Abhd13, Protein ABHD13, Rattus norvegicus

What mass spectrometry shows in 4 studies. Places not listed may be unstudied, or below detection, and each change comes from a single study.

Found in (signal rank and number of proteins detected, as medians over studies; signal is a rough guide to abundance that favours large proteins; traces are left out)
* submandibular gland [#2300 of 4700 (1 study)]
* prostate [#2600 of 3900 (1 study)]
* INS-1E cells [#6600 of 10000 (1 study)]

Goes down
* membrane-enriched fraction of rat L6 myoblast cell line differentiated into myotubes | 7-day myotubes vs undifferentiated myoblasts | 1.8-fold (n=3)

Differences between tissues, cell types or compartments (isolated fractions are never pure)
* Rattus norvegicus INS-1E cells | membrane fraction vs total lysate | 2-fold higher (n=3)